== LOC123098431 – NADH dehydrogenase [ubiquinone] 1 alpha subcomplex subunit 13 in Triticum aestivum [W5EHI0] ==

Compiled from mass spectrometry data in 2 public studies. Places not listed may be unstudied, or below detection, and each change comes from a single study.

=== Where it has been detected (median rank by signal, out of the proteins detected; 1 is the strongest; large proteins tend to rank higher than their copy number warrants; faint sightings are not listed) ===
root | no. 790 of 6100 (1 study)
leaf | no. 780 of 4100 (1 study)

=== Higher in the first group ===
leaves of hydroponically grown wheat seedlings (cultivar Leningradskaya 6); drought (20% PEG-6000, 8 days) vs control: 1.3x (n=3)